**oxa-1 (Mitochondrial export translocase Oxa1), Neurospora crassa [Q7RVX1]**

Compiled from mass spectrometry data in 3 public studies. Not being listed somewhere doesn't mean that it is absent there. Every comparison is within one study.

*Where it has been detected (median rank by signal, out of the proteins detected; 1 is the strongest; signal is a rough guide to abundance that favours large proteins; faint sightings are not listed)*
cultured cells | no. 990 of 3200 (2 studies, 800 to 1200)
mycelium | no. 1500 of 3600 (1 study)
conidia | no. 2000 of 3600 (1 study)